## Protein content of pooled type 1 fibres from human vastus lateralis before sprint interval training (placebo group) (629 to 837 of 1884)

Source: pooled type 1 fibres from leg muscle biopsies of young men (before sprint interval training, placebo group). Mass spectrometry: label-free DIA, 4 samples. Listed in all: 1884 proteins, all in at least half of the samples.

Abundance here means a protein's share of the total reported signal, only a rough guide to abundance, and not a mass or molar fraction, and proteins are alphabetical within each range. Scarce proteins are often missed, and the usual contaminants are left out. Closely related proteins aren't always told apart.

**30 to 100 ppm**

| gene | description |
| --- | --- |
| A1BG | Alpha-1B-glycoprotein |
| ACP1 | Low molecular weight phosphotyrosine protein phosphatase |
| ACTR1A | Alpha-centractin |
| ACY1 | Aminoacylase-1 |
| AGMAT | Guanidino acid hydrolase, mitochondrial |
| AHCYL1 | S-adenosylhomocysteine hydrolase-like protein 1 |
| AKR1C3 | Aldo-keto reductase family 1 member C3 |
| ALDH1B1 | Aldehyde dehydrogenase X, mitochondrial |
| ALDH3A2 | Aldehyde dehydrogenase family 3 member A2 |
| ALDH5A1 | Succinate-semialdehyde dehydrogenase, mitochondrial |
| ANP32A | Acidic leucine-rich nuclear phosphoprotein 32 family member A |
| ANXA7 | Annexin A7 |
| APOA2 | Apolipoprotein A-II |
| APOD | Apolipoprotein D |
| ARF3/ARF1 | ADP-ribosylation factor 3 |
| ASPH | Aspartyl/asparaginyl beta-hydroxylase |
| ATAD1 | Outer mitochondrial transmembrane helix translocase |
| ATAD3A | ATPase family AAA domain-containing protein 3A |
| BCL2L13 | Bcl-2-like protein 13 |
| BOLA2 | BolA-like protein 2 |
| BZW2 | eIF5-mimic protein 1 |
| CACNB1 | Voltage-dependent L-type calcium channel subunit beta-1 |
| CAMK2B | Calcium/calmodulin-dependent protein kinase type II subunit beta |
| CAND2 | Cullin-associated NEDD8-dissociated protein 2 |
| CAPN3 | Calpain-3 |
| CAPZA1 | F-actin-capping protein subunit alpha-1 |
| CAV2 | Caveolin-2 |
| CCDC124 | Coiled-coil domain-containing protein 124 |
| CCT2 | T-complex protein 1 subunit beta |
| CCT3 | T-complex protein 1 subunit gamma |
| CCT6A | T-complex protein 1 subunit zeta |
| CCT7 | T-complex protein 1 subunit eta |
| CDC37 | Hsp90 co-chaperone Cdc37 |
| CLIC5 | Chloride intracellular channel protein 5 |
| CLPB | Mitochondrial disaggregase |
| CNDP2 | Cytosolic non-specific dipeptidase |
| COL15A1 | Collagen alpha-1(XV) chain |
| COL3A1 | Collagen alpha-1(III) chain |
| COMT | Catechol O-methyltransferase |
| COPS3 | COP9 signalosome complex subunit 3 |
| COPS8 | COP9 signalosome complex subunit 8 |
| COQ6 | Ubiquinone biosynthesis monooxygenase COQ6, mitochondrial |
| COQ7 | NADPH-dependent 3-demethoxyubiquinone 3-hydroxylase, mitochondrial |
| CORO6 | Coronin-6 |
| COX6A2 | Cytochrome c oxidase subunit 6A2, mitochondrial |
| CRYZ | Quinone oxidoreductase |
| CTSD | Cathepsin D |
| CUTC | Copper homeostasis protein cutC homolog |
| CYB5A | Cytochrome b5 |
| CYRIB | CYFIP-related Rac1 interactor B |
| CZIB | CXXC motif containing zinc binding protein |
| DARS1 | Aspartate--tRNA ligase, cytoplasmic |
| DDX20 | Probable ATP-dependent RNA helicase DDX20 |
| DDX39B | Spliceosome RNA helicase DDX39B |
| DNAJA4 | DnaJ homolog subfamily A member 4 |
| DPYSL2 | Dihydropyrimidinase-related protein 2 |
| EEF1B2 | Elongation factor 1-beta |
| EIF2B3 | Translation initiation factor eIF2B subunit gamma |
| EIF3L | Eukaryotic translation initiation factor 3 subunit L |
| ELOB | Elongin-B |
| FECH | Ferrochelatase, mitochondrial |
| FLNB | Filamin-B |
| FN1 | Fibronectin |
| FSD2 | Fibronectin type III and SPRY domain-containing protein 2 |
| FTL | Ferritin light chain |
| FXR1 | RNA-binding protein FXR1 |
| GANAB | Neutral alpha-glucosidase AB |
| GLRX5 | Glutaredoxin-related protein 5, mitochondrial |
| GLUD1 | Glutamate dehydrogenase 1, mitochondrial |
| GPD2 | Glycerol-3-phosphate dehydrogenase, mitochondrial |
| GRB2 | Growth factor receptor-bound protein 2 |
| GSTT1 | Glutathione S-transferase theta-1 |
| H1-0 | Histone H1.0 |
| HEBP2 | Heme-binding protein 2 |
| HLA-DRB1 | HLA class II histocompatibility antigen, DRB1 beta chain |
| HNRNPA1 | Heterogeneous nuclear ribonucleoprotein A1 |
| HNRNPH2 | Heterogeneous nuclear ribonucleoprotein H2 |
| HNRNPK | Heterogeneous nuclear ribonucleoprotein K |
| HSD17B4 | Peroxisomal multifunctional enzyme type 2 |
| HSPA4 | Heat shock 70 kDa protein 4 |
| IARS2 | Isoleucine--tRNA ligase, mitochondrial |
| IDE | Insulin-degrading enzyme |
| IDH1 | Isocitrate dehydrogenase [NADP] cytoplasmic |
| IDH3B | Isocitrate dehydrogenase [NAD] subunit beta, mitochondrial |
| IDH3G | Isocitrate dehydrogenase [NAD] subunit gamma, mitochondrial |
| IGHG3 | Immunoglobulin heavy constant gamma 3 |
| IGHM | Immunoglobulin heavy constant mu |
| IGKV3-20 | Immunoglobulin kappa variable 3-20 |
| IGKV4-1 | Immunoglobulin kappa variable 4-1 |
| IGLC2/IGLC3 | Immunoglobulin lambda constant 2 |
| IGLV3-21 | Immunoglobulin lambda variable 3-21 |
| ITGB1 | Integrin beta-1 |
| JSRP1 | Junctional sarcoplasmic reticulum protein 1 |
| KARS1 | Lysine--tRNA ligase |
| LAMB2 | Laminin subunit beta-2 |
| LGALS7 | Galectin-7 |
| LMAN1 | Protein ERGIC-53 |
| LMNB2 | Lamin-B2 |
| LMOD2 | Leiomodin-2 |
| LMOD3 | Leiomodin-3 |
| LONP1 | Lon protease homolog, mitochondrial |
| LTF | Lactotransferrin |
| MAOA | Amine oxidase [flavin-containing] A |
| MAP2K2 | Dual specificity mitogen-activated protein kinase kinase 2 |
| MAP3K20 | Mitogen-activated protein kinase kinase kinase 20 |
| MAPK1 | Mitogen-activated protein kinase 1 |
| MCU | Calcium uniporter protein, mitochondrial |
| MPI | Mannose-6-phosphate isomerase |
| MPST | 3-mercaptopyruvate sulfurtransferase |
| MT-ND4 | NADH-ubiquinone oxidoreductase chain 4 |
| MUSTN1 | Musculoskeletal embryonic nuclear protein 1 |
| MYH14 | Myosin-14 |
| MYO1C | Unconventional myosin-Ic |
| NAMPT | Nicotinamide phosphoribosyltransferase |
| NAP1L4 | Nucleosome assembly protein 1-like 4 |
| NDUFA11 | NADH dehydrogenase [ubiquinone] 1 alpha subcomplex subunit 11 |
| NDUFAB1 | Acyl carrier protein, mitochondrial |
| NDUFB3 | NADH dehydrogenase [ubiquinone] 1 beta subcomplex subunit 3 |
| NDUFB5 | NADH dehydrogenase [ubiquinone] 1 beta subcomplex subunit 5, mitochondrial |
| NDUFC1 | NADH dehydrogenase [ubiquinone] 1 subunit C1, mitochondrial |
| NEXN | Nexilin |
| NID2 | Nidogen-2 |
| NPLOC4 | Nuclear protein localization protein 4 homolog |
| NQO2 | Ribosyldihydronicotinamide dehydrogenase [quinone] |
| NUTF2 | Nuclear transport factor 2 |
| OLA1 | Obg-like ATPase 1 |
| PBXIP1 | Pre-B-cell leukemia transcription factor-interacting protein 1 |
| PCBD1 | Pterin-4-alpha-carbinolamine dehydratase |
| PCYOX1 | Prenylcysteine oxidase 1 |
| PCYT1A | Choline-phosphate cytidylyltransferase A |
| PDIA6 | Protein disulfide-isomerase A6 |
| PEPD | Xaa-Pro dipeptidase |
| PERM1 | PGC-1 and ERR-induced regulator in muscle protein 1 |
| PGD | 6-phosphogluconate dehydrogenase, decarboxylating |
| PGP | Glycerol-3-phosphate phosphatase |
| PHKB | Phosphorylase b kinase regulatory subunit beta |
| PKIA | cAMP-dependent protein kinase inhibitor alpha |
| PLGRKT | Plasminogen receptor (KT) |
| PNPO | Pyridoxine-5'-phosphate oxidase |
| PPA1 | Inorganic pyrophosphatase |
| PPIF | Peptidyl-prolyl cis-trans isomerase F, mitochondrial |
| PPP1R3A | Protein phosphatase 1 regulatory subunit 3A |
| PRELP | Prolargin |
| PRKAA2 | 5'-AMP-activated protein kinase catalytic subunit alpha-2 |
| PRKAB2 | 5'-AMP-activated protein kinase subunit beta-2 |
| PSMA1 | Proteasome subunit alpha type-1 |
| PSMA2 | Proteasome subunit alpha type-2 |
| PSMA3 | Proteasome subunit alpha type-3 |
| PSMA4 | Proteasome subunit alpha type-4 |
| PSMB6 | Proteasome subunit beta type-6 |
| PSMC5 | 26S proteasome regulatory subunit 8 |
| PSMD10 | 26S proteasome non-ATPase regulatory subunit 10 |
| PSMD2 | 26S proteasome non-ATPase regulatory subunit 2 |
| PSMD3 | 26S proteasome non-ATPase regulatory subunit 3 |
| PSMD8 | 26S proteasome non-ATPase regulatory subunit 8 |
| PTGR2 | Prostaglandin reductase 2 |
| PURA | Transcriptional activator protein Pur-alpha |
| QARS1 | Glutamine--tRNA ligase |
| RAB1B | Ras-related protein Rab-1B |
| RAB21 | Ras-related protein Rab-21 |
| RAC1 | Ras-related C3 botulinum toxin substrate 1 |
| RACK1 | Small ribosomal subunit protein RACK1 |
| RBM3 | RNA-binding protein 3 |
| RNH1 | Ribonuclease inhibitor |
| RPS13 | Small ribosomal subunit protein uS15 |
| RPS15A | Small ribosomal subunit protein uS8 |
| RPS20 | Small ribosomal subunit protein uS10 |
| RPS7 | Small ribosomal subunit protein eS7 |
| RTN4IP1 | NAD(P)H oxidoreductase RTN4IP1, mitochondrial |
| S100A14 | Protein S100-A14 |
| S100A6 | Protein S100-A6 |
| SCCPDH | Saccharopine dehydrogenase-like oxidoreductase |
| SCO1 | Protein SCO1 homolog, mitochondrial |
| SDHC | Succinate dehydrogenase cytochrome b560 subunit, mitochondrial |
| SEC31A | Protein transport protein Sec31A |
| SERPINA3 | Alpha-1-antichymotrypsin |
| SERPINB1 | Leukocyte elastase inhibitor |
| SERPINB6 | Serpin B6 |
| SERPING1 | Plasma protease C1 inhibitor |
| SGCA | Alpha-sarcoglycan |
| SIRT5 | NAD-dependent protein deacylase sirtuin-5, mitochondrial |
| SLIRP | SRA stem-loop-interacting RNA-binding protein, mitochondrial |
| SMTNL2 | Smoothelin-like protein 2 |
| SPRYD4 | SPRY domain-containing protein 4 |
| SRSF1 | Serine/arginine-rich splicing factor 1 |
| SSBP1 | Single-stranded DNA-binding protein, mitochondrial |
| ST13 | Hsc70-interacting protein |
| STIM1 | Stromal interaction molecule 1 |
| STRAP | Serine-threonine kinase receptor-associated protein |
| SUGT1 | Protein SGT1 homolog |
| SYPL1 | Synaptophysin-like protein 1 |
| TGFBI | Transforming growth factor-beta-induced protein ig-h3 |
| TLN1 | Talin-1 |
| TMEM109 | Voltage-gated monoatomic cation channel TMEM109 |
| TMEM143 | Transmembrane protein 143 |
| TMEM38A | Trimeric intracellular cation channel type A |
| TMOD1 | Tropomodulin-1 |
| TOLLIP | Toll-interacting protein |
| TRIM54 | Tripartite motif-containing protein 54 |
| TUBA1A | Tubulin alpha-1A chain |
| TUBA8 | Tubulin alpha-8 chain |
| TXLNB | Beta-taxilin |
| TXN2 | Thioredoxin, mitochondrial |
| TXNDC17 | Thioredoxin domain-containing protein 17 |
| UBE2K | Ubiquitin-conjugating enzyme E2 K |
| UBE2M | NEDD8-conjugating enzyme Ubc12 |
| UCHL1 | Ubiquitin carboxyl-terminal hydrolase isozyme L1 |
| UCHL3 | Ubiquitin carboxyl-terminal hydrolase isozyme L3 |
| VTN | Vitronectin |